# Large ribosomal subunit protein uL15/eL18 domain-containing protein (LOC100527293) in Glycine max

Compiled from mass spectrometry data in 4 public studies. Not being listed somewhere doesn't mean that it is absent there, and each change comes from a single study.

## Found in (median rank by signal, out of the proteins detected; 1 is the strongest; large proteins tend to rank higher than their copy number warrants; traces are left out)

seed; no. 890 of 3500 (1 study)
alternative protein food; no. 1200 of 4300 (1 study)
leaf; no. 950 of 1900 (1 study)
root; no. 1800 of 5500 (1 study)